== Cavia porcellus FABP3 (FABP domain-containing protein) ==

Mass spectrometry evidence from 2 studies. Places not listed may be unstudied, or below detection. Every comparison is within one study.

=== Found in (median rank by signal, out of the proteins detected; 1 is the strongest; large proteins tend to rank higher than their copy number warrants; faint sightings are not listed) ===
• retina — rank 910 of 6600 (1 study)
• choroid — rank 1500 of 6700 (1 study)
• sclera — rank 1900 of 6100 (1 study)

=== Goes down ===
• left ventricle free wall of guinea pig hearts | aortic constriction plus isoproterenol heart failure vs sham control | 1.3× (n=4)